## Myxococcus xanthus MXAN_7463 (Putative alanine dehydrogenase)

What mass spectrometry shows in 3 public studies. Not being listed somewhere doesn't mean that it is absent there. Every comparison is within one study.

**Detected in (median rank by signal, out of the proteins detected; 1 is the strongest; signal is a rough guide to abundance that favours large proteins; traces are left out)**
* cultured cells  rank 1900 of 4300 (3 studies, 1700 to 2500)

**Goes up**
* ddiA deletion vs wild type — exponentially growing suspension cultures of Myxococcus xanthus DK1622 in CTT medium — 1.8× (n=4)
* ddiA deletion vs wild type, both treated with mitomycin C for 5 h — exponentially growing suspension cultures of Myxococcus xanthus DK1622 in CTT medium — 1.6× (n=4)